== B3gnt5, Lactosylceramide 1,3-N-acetyl-beta-D-glucosaminyltransferase in Mus musculus ==

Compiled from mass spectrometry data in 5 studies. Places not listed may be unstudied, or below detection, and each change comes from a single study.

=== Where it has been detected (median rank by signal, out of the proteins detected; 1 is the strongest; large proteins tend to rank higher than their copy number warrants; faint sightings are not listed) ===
- lens fiber cells  #1500 of 2300 (1 study)
- colon epithelial cells  #3800 of 7700 (1 study)
- colon epithelium (Mus musculus with Citrobacter rodentium)  #4400 of 6300 (1 study)
- primary neurons  #6400 of 9200 (1 study)

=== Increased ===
- EpCAM+ colonic epithelial cells sorted from distal colon of C57BL/6 mice | wild-type C. rodentium-attached cells (6 dpi) vs uninfected | 2.7x (n=3)
- EpCAM+ colonic epithelial cells sorted from distal colon of C57BL/6 mice | CRM12 C. rodentium-attached cells (6 dpi) vs uninfected | 2.8x (n=3)